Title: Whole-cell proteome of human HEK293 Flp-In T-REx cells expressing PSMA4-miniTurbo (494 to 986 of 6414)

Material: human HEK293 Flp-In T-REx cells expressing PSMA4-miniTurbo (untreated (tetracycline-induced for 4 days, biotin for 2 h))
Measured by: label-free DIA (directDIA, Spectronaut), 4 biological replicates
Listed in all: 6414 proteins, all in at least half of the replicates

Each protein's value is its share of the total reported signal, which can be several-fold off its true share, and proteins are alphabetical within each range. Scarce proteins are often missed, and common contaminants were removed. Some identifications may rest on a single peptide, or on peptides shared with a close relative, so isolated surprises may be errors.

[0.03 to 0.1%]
symbol	protein_name
AASDHPPT	L-aminoadipate-semialdehyde dehydrogenase-phosphopantetheinyl transferase
ACAT1	Acetyl-CoA acetyltransferase, mitochondrial
ACBD3	Golgi resident protein GCP60
ACOT7	Cytosolic acyl coenzyme A thioester hydrolase
ACYP1	Acylphosphatase-1
ADH5	Alcohol dehydrogenase class-3
ADSL	Adenylosuccinate lyase
AKR7A2	Aflatoxin B1 aldehyde reductase member 2
ALDH2	Aldehyde dehydrogenase, mitochondrial
ANXA11	Annexin A11
APMAP	Adipocyte plasma membrane-associated protein
APOO	MICOS complex subunit MIC26
ARCN1	Coatomer subunit delta
ARGLU1	Arginine and glutamate-rich protein 1
ARPC3	Actin-related protein 2/3 complex subunit 3
ARPP19	cAMP-regulated phosphoprotein 19
ATP6V1B2	V-type proton ATPase subunit B, brain isoform
BLVRB	Flavin reductase (NADPH)
C1QBP	Complement component 1 Q subcomponent-binding protein, mitochondrial
CAND1	Cullin-associated NEDD8-dissociated protein 1
CBS	Cystathionine beta-synthase
CD63	CD63 antigen
CDC37	Hsp90 co-chaperone Cdc37
CHMP2B	Charged multivesicular body protein 2b
CHRAC1	Chromatin accessibility complex protein 1
CNPY2	Protein canopy homolog 2
COA3	Cytochrome c oxidase assembly factor 3 homolog, mitochondrial
COX5B	Cytochrome c oxidase subunit 5B, mitochondrial
CPNE1	Copine-1
CPNE3	Copine-3
CPSF6	Cleavage and polyadenylation specificity factor subunit 6
CRKL	Crk-like protein
CSNK2B	Casein kinase II subunit beta
CTSD	Cathepsin D
DCTN2	Dynactin subunit 2
DDX1	ATP-dependent RNA helicase DDX1
DDX21	Nucleolar RNA helicase 2
DDX39A	ATP-dependent RNA helicase DDX39A
DHX9	ATP-dependent RNA helicase A
DLAT	Dihydrolipoyllysine-residue acetyltransferase component of pyruvate dehydrogenase complex, mitochondrial
DLD	Dihydrolipoyl dehydrogenase, mitochondrial
DLST	Dihydrolipoyllysine-residue succinyltransferase component of 2-oxoglutarate dehydrogenase complex, mitochondrial
DNAJA1	DnaJ homolog subfamily A member 1
DNPH1	5-hydroxymethyl-dUMP N-hydrolase
DPYSL2	Dihydropyrimidinase-related protein 2
DSTN	Destrin
ECI1	Enoyl-CoA delta isomerase 1, mitochondrial
EI24	Etoposide-induced protein 2.4 homolog
EIF3C	Eukaryotic translation initiation factor 3 subunit C
EIF3M	Eukaryotic translation initiation factor 3 subunit M
EIF4A3	Eukaryotic initiation factor 4A-III
EIF4G1	Eukaryotic translation initiation factor 4 gamma 1
EIF4H	Eukaryotic translation initiation factor 4H
EPRS1	Bifunctional glutamate/proline--tRNA ligase
EWSR1	RNA-binding protein EWS
FAM50A	Protein FAM50A
FDPS	Farnesyl pyrophosphate synthase
FHL1	Four and a half LIM domains protein 1
FKBP10	Peptidyl-prolyl cis-trans isomerase FKBP10
FKBP4	Peptidyl-prolyl cis-trans isomerase FKBP4
FLNA	Filamin-A
FSCN1	Fascin
GARS1	Glycine--tRNA ligase
GDI2	Rab GDP dissociation inhibitor beta
GGCT	Gamma-glutamylcyclotransferase
GNG5	Guanine nucleotide-binding protein G(I)/G(S)/G(O) subunit gamma-5
GRB2	Growth factor receptor-bound protein 2
GSPT1	Eukaryotic peptide chain release factor GTP-binding subunit ERF3A
GSR	Glutathione reductase, mitochondrial
GSTO1	Glutathione S-transferase omega-1
HEBP2	Heme-binding protein 2
HNRNPD	Heterogeneous nuclear ribonucleoprotein D0
HNRNPU	Heterogeneous nuclear ribonucleoprotein U
HSPA1A/HSPA1B	Heat shock 70 kDa protein 1A
IMPDH2	Inosine-5'-monophosphate dehydrogenase 2
ITPA	Inosine triphosphate pyrophosphatase
KIAA1586	E3 SUMO-protein ligase KIAA1586
KSR1	Kinase suppressor of Ras 1
LAMTOR5	Ragulator complex protein LAMTOR5
LIN7C	Protein lin-7 homolog C
LMAN2	Vesicular integral-membrane protein VIP36
LRPPRC	Leucine-rich PPR motif-containing protein, mitochondrial
LRRC40	Leucine-rich repeat-containing protein 40
LRRC47	Leucine-rich repeat-containing protein 47
LSM8	U6 snRNA-associated Sm-like protein LSm8
MAD2L1	Mitotic spindle assembly checkpoint protein MAD2A
MARCKSL1	MARCKS-related protein
MAT2A	S-adenosylmethionine synthase isoform type-2
MCM3	DNA replication licensing factor MCM3
MCM6	DNA replication licensing factor MCM6
MCTS1	Malignant T-cell-amplified sequence 1
MIF	Macrophage migration inhibitory factor
miniTurbo	miniTurbo
MRPL22	Large ribosomal subunit protein uL22m
MRPL24	Large ribosomal subunit protein uL24m
MTCH2	Mitochondrial carrier homolog 2
NACA	Nascent polypeptide-associated complex subunit alpha, muscle-specific form
NDUFAF2	NADH dehydrogenase [ubiquinone] 1 alpha subcomplex assembly factor 2
NDUFAF3	NADH dehydrogenase [ubiquinone] 1 alpha subcomplex assembly factor 3
NDUFS3	NADH dehydrogenase [ubiquinone] iron-sulfur protein 3, mitochondrial
NDUFS7	NADH dehydrogenase [ubiquinone] iron-sulfur protein 7, mitochondrial
NIPSNAP1	Protein NipSnap homolog 1
NRAS	GTPase NRas
NSUN2	RNA cytosine C(5)-methyltransferase NSUN2
NTPCR	Cancer-related nucleoside-triphosphatase
PABPN1	Polyadenylate-binding protein 2
PDCD6IP	Programmed cell death 6-interacting protein
PDHB	Pyruvate dehydrogenase E1 component subunit beta, mitochondrial
PDIA6	Protein disulfide-isomerase A6
PDLIM1	PDZ and LIM domain protein 1
PEPD	Xaa-Pro dipeptidase
PFKL	ATP-dependent 6-phosphofructokinase, liver type
PHF5A	PHD finger-like domain-containing protein 5A
PLS3	Plastin-3
PMPCA	Mitochondrial-processing peptidase subunit alpha
PPIB	Peptidyl-prolyl cis-trans isomerase B
PPIF	Peptidyl-prolyl cis-trans isomerase F, mitochondrial
PPP1R14B	Protein phosphatase 1 regulatory subunit 14B
PRKCSH	Glucosidase 2 subunit beta
PRMT1	Protein arginine N-methyltransferase 1
PSMA7	Proteasome subunit alpha type-7
PSMB5	Proteasome subunit beta type-5
PSMC1	26S proteasome regulatory subunit 4
PSMC3	26S proteasome regulatory subunit 6A
PSMD14	26S proteasome non-ATPase regulatory subunit 14
PSMD3	26S proteasome non-ATPase regulatory subunit 3
PSMD4	26S proteasome non-ATPase regulatory subunit 4
PSME3	Proteasome activator complex subunit 3
PTPRS	Receptor-type tyrosine-protein phosphatase S
PUF60	Poly(U)-binding-splicing factor PUF60
RAP1B	Ras-related protein Rap-1b
RARS1	Arginine--tRNA ligase, cytoplasmic
RBM3	RNA-binding protein 3
RBM8A	RNA-binding protein 8A
RBX1	E3 ubiquitin-protein ligase RBX1
RCN2	Reticulocalbin-2
RPA3	Replication protein A 14 kDa subunit
RPL10A	Large ribosomal subunit protein uL1
RPL21	Large ribosomal subunit protein eL21
RPL23A	Large ribosomal subunit protein uL23
RPLP2	Large ribosomal subunit protein P2
RTL8C	Retrotransposon Gag-like protein 8C
RUVBL2	RuvB-like 2
SAR1A	Small COPII coat GTPase SAR1A
SEC11A	Signal peptidase complex catalytic subunit SEC11A
SEC61B	Protein transport protein Sec61 subunit beta
SEPTIN2	Septin-2
SF3A1	Splicing factor 3A subunit 1
SFXN1	Sideroflexin-1
SH3GL1	Endophilin-A2
SLC25A13	Electrogenic aspartate/glutamate antiporter SLC25A13, mitochondrial
SLC7A1	High affinity cationic amino acid transporter 1
SLIRP	SRA stem-loop-interacting RNA-binding protein, mitochondrial
SUPT4H1	Transcription elongation factor SPT4
TFAM	Transcription factor A, mitochondrial
TFG	Protein TFG
TMX1	Thioredoxin-related transmembrane protein 1
TPT1	Translationally-controlled tumor protein
TUBB6	Tubulin beta-6 chain
TXNDC5	Thioredoxin domain-containing protein 5
TYMS	Thymidylate synthase
UBE2D1	Ubiquitin-conjugating enzyme E2 D1
UBE2D2	Ubiquitin-conjugating enzyme E2 D2
UBE2V1	Ubiquitin-conjugating enzyme E2 variant 1
UFM1	Ubiquitin-fold modifier 1
UQCRC1	Cytochrome b-c1 complex subunit 1, mitochondrial
UQCRC2	Cytochrome b-c1 complex subunit 2, mitochondrial
URM1	Ubiquitin-related modifier 1
UROD	Uroporphyrinogen decarboxylase
USP14	Ubiquitin carboxyl-terminal hydrolase 14
USP5	Ubiquitin carboxyl-terminal hydrolase 5
VAMP2	Vesicle-associated membrane protein 2
VBP1	Prefoldin subunit 3
VIM	Vimentin
VKORC1	Vitamin K epoxide reductase complex subunit 1

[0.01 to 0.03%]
gene	protein
ABCE1	ATP-binding cassette sub-family E member 1
ABCF1	ATP-binding cassette sub-family F member 1
ACAA2	3-ketoacyl-CoA thiolase, mitochondrial
ACADM	Medium-chain specific acyl-CoA dehydrogenase, mitochondrial
ACO2	Aconitate hydratase, mitochondrial
ACOT1	Acyl-coenzyme A thioesterase 1
ACSL3	Fatty acid CoA ligase Acsl3
ACTN4	Alpha-actinin-4
ACTR3	Actin-related protein 3
ADAR	Double-stranded RNA-specific adenosine deaminase
ADCY6	Adenylate cyclase type 6
ADI1	Acireductone dioxygenase
ADRM1	Proteasomal ubiquitin receptor ADRM1
ALDH18A1	Delta-1-pyrroline-5-carboxylate synthase
ALDH9A1	4-trimethylaminobutyraldehyde dehydrogenase
ALG5	Dolichyl-phosphate beta-glucosyltransferase
ALYREF	THO complex subunit 4
ANP32E	Acidic leucine-rich nuclear phosphoprotein 32 family member E
ANXA6	Annexin A6
ANXA7	Annexin A7
AP1M1	AP-1 complex subunit mu-1
AP2S1	AP-2 complex subunit sigma
AP3S1	AP-3 complex subunit sigma-1
ARL6IP1	ADP-ribosylation factor-like protein 6-interacting protein 1
ARL6IP4	ADP-ribosylation factor-like protein 6-interacting protein 4
ARL6IP5	PRA1 family protein 3
ARPC4	Actin-related protein 2/3 complex subunit 4
ATOX1	Copper transport protein ATOX1
ATP1A1	Sodium/potassium-transporting ATPase subunit alpha-1
ATP1B1	Sodium/potassium-transporting ATPase subunit beta-1
ATP6AP1	V-type proton ATPase subunit S1
BAG6	Large proline-rich protein BAG6
BPNT1	3'(2'),5'-bisphosphate nucleotidase 1
BTF3L4	Transcription factor BTF3 homolog 4
C11orf98	Uncharacterized protein C11orf98
C12orf57	Protein C10
CACYBP	Calcyclin-binding protein
CAD	Multifunctional protein CAD
CALU	Calumenin
CCAR2	Cell cycle and apoptosis regulator protein 2
CCDC124	Coiled-coil domain-containing protein 124
CD151	CD151 antigen
CDIPT	CDP-diacylglycerol--inositol 3-phosphatidyltransferase
CFL1	Cofilin-1
CFL2	Cofilin-2
CHORDC1	Cysteine and histidine-rich domain-containing protein 1
CIAPIN1	Anamorsin
CIRBP	Cold-inducible RNA-binding protein
CISD2	CDGSH iron-sulfur domain-containing protein 2
CKAP4	Cytoskeleton-associated protein 4
CLIC4	Chloride intracellular channel protein 4
CMC2	COX assembly mitochondrial protein 2 homolog
COASY	Bifunctional coenzyme A synthase
COPA	Coatomer subunit alpha
CORO1C	Coronin-1C
CSDE1	Cold shock domain-containing protein E1
CSK	Tyrosine-protein kinase CSK
CSNK1E	Casein kinase I isoform epsilon
CTBP2	C-terminal-binding protein 2
CTSB	Cathepsin B
CTTN	Src substrate cortactin
CUTA	Protein CutA
CWC15	Spliceosome-associated protein CWC15 homolog
CYCS	Cytochrome c
DARS2	Aspartate--tRNA ligase, mitochondrial
DDB1	DNA damage-binding protein 1
DDOST	Dolichyl-diphosphooligosaccharide--protein glycosyltransferase 48 kDa subunit
DDX39B	Spliceosome RNA helicase DDX39B
DERL2	Derlin-2
DHFR	Dihydrofolate reductase
DNAJA2	DnaJ homolog subfamily A member 2
DNAJC7	DnaJ homolog subfamily C member 7
DNASE2	Deoxyribonuclease-2-alpha
DPM1	Dolichol-phosphate mannosyltransferase subunit 1
DRG1	Developmentally-regulated GTP-binding protein 1
DYNC1H1	Cytoplasmic dynein 1 heavy chain 1
DYNLL2	Dynein light chain 2, cytoplasmic
DYNLRB1	Dynein light chain roadblock-type 1
EBNA1BP2	Probable rRNA-processing protein EBP2
EBP	3-beta-hydroxysteroid-Delta(8),Delta(7)-isomerase
EDC4	Enhancer of mRNA-decapping protein 4
EFTUD2	116 kDa U5 small nuclear ribonucleoprotein component
EIF2B1	Translation initiation factor eIF2B subunit alpha
EIF2S1	Eukaryotic translation initiation factor 2 subunit 1
EIF3A	Eukaryotic translation initiation factor 3 subunit A
EIF3H	Eukaryotic translation initiation factor 3 subunit H
EIF4G2	Eukaryotic translation initiation factor 4 gamma 2
ELAC2	Zinc phosphodiesterase ELAC protein 2
ELAVL1	ELAV-like protein 1
EMC7	Endoplasmic reticulum membrane protein complex subunit 7
ENDOG	Endonuclease G, mitochondrial
EPHX1	Epoxide hydrolase 1
ESYT1	Extended synaptotagmin-1
ETF1	Eukaryotic peptide chain release factor subunit 1
EXOSC1	Exosome complex component CSL4
EXOSC4	Exosome complex component RRP41
FAM136A	Protein FAM136A
FMC1	Protein FMC1 homolog
FUBP3	Far upstream element-binding protein 3
G6PD	Glucose-6-phosphate 1-dehydrogenase
GALK1	Galactokinase
GCN1	Stalled ribosome sensor GCN1
GCSH	Glycine cleavage system H protein, mitochondrial
GLA	Alpha-galactosidase A
GLOD4	Glyoxalase domain-containing protein 4
GLUL	Glutamine synthetase
GMFG	Glia maturation factor gamma
GMPS	GMP synthase [glutamine-hydrolyzing]
GNAS	Guanine nucleotide-binding protein G(s) subunit alpha isoforms short
GNPNAT1	Glucosamine 6-phosphate N-acetyltransferase
GPS1	COP9 signalosome complex subunit 1
GTF2I	General transcription factor II-I
H1-10	Histone H1.10
H2AZ1/H2AZ2	Histone H2A.Z
HADHB	Trifunctional enzyme subunit beta, mitochondrial
HDDC2	5'-deoxynucleotidase HDDC2
HEXA	Beta-hexosaminidase subunit alpha
HK1	Hexokinase-1
HMGB3	High mobility group protein B3
HNRNPA2B1	Heterogeneous nuclear ribonucleoproteins A2/B1
HNRNPH1	Heterogeneous nuclear ribonucleoprotein H
HSD17B12	Very-long-chain 3-oxoacyl-CoA reductase
HSD17B4	Peroxisomal multifunctional enzyme type 2
HSP90B1	Endoplasmin
HSPA4	Heat shock 70 kDa protein 4
HSPA8	Heat shock cognate 71 kDa protein
HSPA9	Stress-70 protein, mitochondrial
HSPE1	10 kDa heat shock protein, mitochondrial
HYPK	Huntingtin-interacting protein K
IDH1	Isocitrate dehydrogenase [NADP] cytoplasmic
IDI1	Isopentenyl-diphosphate Delta-isomerase 1
IGF2BP3	Insulin-like growth factor 2 mRNA-binding protein 3
ILF2	Interleukin enhancer-binding factor 2
IMMT	MICOS complex subunit MIC60
IPO7	Importin-7
IRS4	Insulin receptor substrate 4
ISOC1	Isochorismatase domain-containing protein 1
ISOC2	Isochorismatase domain-containing protein 2
JAGN1	Protein jagunal homolog 1
JPT1	Jupiter microtubule associated homolog 1
KIF5B	Kinesin-1 heavy chain
KIFBP	KIF-binding protein
LAMP1	Lysosome-associated membrane glycoprotein 1
LAP3	Cytosol aminopeptidase
LCP1	Plastin-2
LMNB1	Lamin-B1
LUC7L2	Putative RNA-binding protein Luc7-like 2
LYPLA1	Acyl-protein thioesterase 1
MAPRE1	Microtubule-associated protein RP/EB family member 1
MARCKS	Myristoylated alanine-rich C-kinase substrate
MAT2B	Methionine adenosyltransferase 2 subunit beta
MATR3	Matrin-3
MIEN1	Migration and invasion enhancer 1
MPI	Mannose-6-phosphate isomerase
MRPL17	Large ribosomal subunit protein bL17m
MRPL23	Large ribosomal subunit protein uL23m
MRPL47	Large ribosomal subunit protein uL29m
MRPL49	Large ribosomal subunit protein mL49
MRPL54	Large ribosomal subunit protein mL54
MRPL9	Large ribosomal subunit protein bL9m
MRPS16	Small ribosomal subunit protein bS16m
MRPS23	Small ribosomal subunit protein mS23
MRTO4	mRNA turnover protein 4 homolog
MSH2	DNA mismatch repair protein Msh2
MT-ND1	NADH-ubiquinone oxidoreductase chain 1
MTHFD2	Bifunctional methylenetetrahydrofolate dehydrogenase/cyclohydrolase, mitochondrial
MTPN	Myotrophin
MYDGF	Myeloid-derived growth factor
MYG1	MYG1 exonuclease
NAA10	N-alpha-acetyltransferase 10
NAA50	N-alpha-acetyltransferase 50
NAMPT	Nicotinamide phosphoribosyltransferase
NAP1L4	Nucleosome assembly protein 1-like 4
NASP	Nuclear autoantigenic sperm protein
NCL	Nucleolin
NDUFA8	NADH dehydrogenase [ubiquinone] 1 alpha subcomplex subunit 8
NDUFAB1	Acyl carrier protein, mitochondrial
NDUFAF4	NADH dehydrogenase [ubiquinone] 1 alpha subcomplex assembly factor 4
NDUFB10	NADH dehydrogenase [ubiquinone] 1 beta subcomplex subunit 10
NDUFB4	NADH dehydrogenase [ubiquinone] 1 beta subcomplex subunit 4
NDUFB9	NADH dehydrogenase [ubiquinone] 1 beta subcomplex subunit 9
NDUFS8	NADH dehydrogenase [ubiquinone] iron-sulfur protein 8, mitochondrial
NFYB	Nuclear transcription factor Y subunit beta
NHERF1	Na(+)/H(+) exchange regulatory cofactor NHE-RF1
NOP2	28S rRNA (cytosine(4447)-C(5))-methyltransferase
NSDHL	Sterol-4-alpha-carboxylate 3-dehydrogenase, decarboxylating
NUBP2	Cytosolic Fe-S cluster assembly factor NUBP2
NUDT19	Acyl-coenzyme A diphosphatase NUDT19
NUDT21	Cleavage and polyadenylation specificity factor subunit 5
NUDT5	ADP-sugar pyrophosphatase
NUP155	Nuclear pore complex protein Nup155
NUP43	Nucleoporin Nup43
NUP93	Nuclear pore complex protein Nup93
NUTF2	Nuclear transport factor 2
OXCT1	Succinyl-CoA:3-ketoacid coenzyme A transferase 1, mitochondrial
PABPC4	Polyadenylate-binding protein 4
PAIP2	Polyadenylate-binding protein-interacting protein 2
PAK2	Serine/threonine-protein kinase PAK 2
PBK	Lymphokine-activated killer T-cell-originated protein kinase
PDAP1	28 kDa heat- and acid-stable phosphoprotein
PDCD4	Programmed cell death protein 4
PDHA1	Pyruvate dehydrogenase E1 component subunit alpha, somatic form, mitochondrial
PFDN1	Prefoldin subunit 1
PFN2	Profilin-2
PGM1	Phosphoglucomutase-1
PIH1D1	PIH1 domain-containing protein 1
PITPNB	Phosphatidylinositol transfer protein beta isoform
PLPBP	Pyridoxal phosphate homeostasis protein
POLR2H	DNA-directed RNA polymerases I, II, and III subunit RPABC3
POLR2J	DNA-directed RNA polymerase II subunit RPB11-a
POLR2L	DNA-directed RNA polymerases I, II, and III subunit RPABC5
PPAT	Amidophosphoribosyltransferase
PPT1	Palmitoyl-protein thioesterase 1
PRKAR2A	cAMP-dependent protein kinase type II-alpha regulatory subunit
PRMT5	Protein arginine N-methyltransferase 5
PRPF8	Pre-mRNA-processing-splicing factor 8
PRPS1	Ribose-phosphate pyrophosphokinase 1
PRPSAP2	Phosphoribosyl pyrophosphate synthase-associated protein 2
PRRC1	Protein PRRC1
PSAP	Prosaposin
PSMD1	26S proteasome non-ATPase regulatory subunit 1
PSMD11	26S proteasome non-ATPase regulatory subunit 11
PSMD12	26S proteasome non-ATPase regulatory subunit 12
PSMD13	26S proteasome non-ATPase regulatory subunit 13
PSMD2	26S proteasome non-ATPase regulatory subunit 2
PSMG3	Proteasome assembly chaperone 3
PTPA	Serine/threonine-protein phosphatase 2A activator
QARS1	Glutamine--tRNA ligase
RAB10	Ras-related protein Rab-10
RAB14	Ras-related protein Rab-14
RAB18	Ras-related protein Rab-18
RAB1A	Ras-related protein Rab-1A
RAB4A	Ras-related protein Rab-4A
RAB5A	Ras-related protein Rab-5A
RANGAP1	Ran GTPase-activating protein 1
RBBP4	Histone-binding protein RBBP4
RBBP7	Histone-binding protein RBBP7
RBM42	RNA-binding protein 42
RCN1	Reticulocalbin-1
RFC4	Replication factor C subunit 4
RHEB	GTP-binding protein Rheb
RNF114	E3 ubiquitin-protein ligase RNF114
RNH1	Ribonuclease inhibitor
RNPEP	Aminopeptidase B
RPL13	Large ribosomal subunit protein eL13
RPL18A	Large ribosomal subunit protein eL20
RPL19	Large ribosomal subunit protein eL19
RPL22	Large ribosomal subunit protein eL22
RPL27A	Large ribosomal subunit protein uL15
RPL9	Large ribosomal subunit protein uL6
RPRD1B	Regulation of nuclear pre-mRNA domain-containing protein 1B
RPS10	Small ribosomal subunit protein eS10
RRM1	Ribonucleoside-diphosphate reductase large subunit
RRM2	Ribonucleoside-diphosphate reductase subunit M2
RRP1B	Ribosomal RNA processing protein 1 homolog B
RSL1D1	Ribosomal L1 domain-containing protein 1
RUVBL1	RuvB-like 1
S100A10	Protein S100-A10
SAR1B	Small COPII coat GTPase SAR1B
SCAMP3	Secretory carrier-associated membrane protein 3
SDHA	Succinate dehydrogenase [ubiquinone] flavoprotein subunit, mitochondrial
SDHAF2	Succinate dehydrogenase assembly factor 2, mitochondrial
SDHB	Succinate dehydrogenase [ubiquinone] iron-sulfur subunit, mitochondrial
SEC24C	Protein transport protein Sec24C
SF3B4	Splicing factor 3B subunit 4
SH3BGRL3	SH3 domain-binding glutamic acid-rich-like protein 3
SIPA1	Signal-induced proliferation-associated protein 1
SKIC8	Superkiller complex protein 8
SMAP2	Stromal membrane-associated protein 2
SMC2	Structural maintenance of chromosomes protein 2
SNRNP200	U5 small nuclear ribonucleoprotein 200 kDa helicase
SNRPA	U1 small nuclear ribonucleoprotein A
SNRPD2	Small nuclear ribonucleoprotein Sm D2
SNRPE	Small nuclear ribonucleoprotein E
SNX3	Sorting nexin-3
SOD1	Superoxide dismutase [Cu-Zn]
SPCS3	Signal peptidase complex subunit 3
SRI	Sorcin
SRM	Spermidine synthase
SRRM2	Serine/arginine repetitive matrix protein 2
SRRT	Serrate RNA effector molecule homolog
SSRP1	FACT complex subunit SSRP1
STIP1	Stress-induced-phosphoprotein 1
STK26	Serine/threonine-protein kinase 26
STOML2	Stomatin-like protein 2, mitochondrial
SUGT1	Protein SGT1 homolog
SURF1	Surfeit locus protein 1
TAGLN2	Transgelin-2
TARS2	Threonine--tRNA ligase, mitochondrial
TBCB	Tubulin-folding cofactor B
TBCE	Tubulin-specific chaperone E
TCEA1	Transcription elongation factor A protein 1
TECR	Very-long-chain enoyl-CoA reductase
TFRC	Transferrin receptor protein 1
TIAL1	Nucleolysin TIAR
TMED5	Transmembrane emp24 domain-containing protein 5
TMPO	Lamina-associated polypeptide 2, isoforms beta/gamma
TOMM22	Mitochondrial import receptor subunit TOM22 homolog
TOP1	DNA topoisomerase 1
TRIM28	Transcription intermediary factor 1-beta
TRIP13	Pachytene checkpoint protein 2 homolog
TSC22D3	TSC22 domain family protein 3
TSN	Translin
TWF1	Twinfilin-1
TXNL1	Thioredoxin-like protein 1
TXNRD1	Thioredoxin reductase 1, cytoplasmic
UBAP2L	Ubiquitin-associated protein 2-like
UBQLN1	Ubiquilin-1
UQCRFS1	Cytochrome b-c1 complex subunit Rieske, mitochondrial
VAPA	Vesicle-associated membrane protein-associated protein A
VDAC3	Non-selective voltage-gated ion channel VDAC3
VPS29	Vacuolar protein sorting-associated protein 29
WDR5	WD repeat-containing protein 5
XPO5	Exportin-5
YKT6	Synaptobrevin homolog YKT6
YRDC	Threonylcarbamoyl-AMP synthase
YWHAQ	14-3-3 protein theta
YWHAZ	14-3-3 protein zeta/delta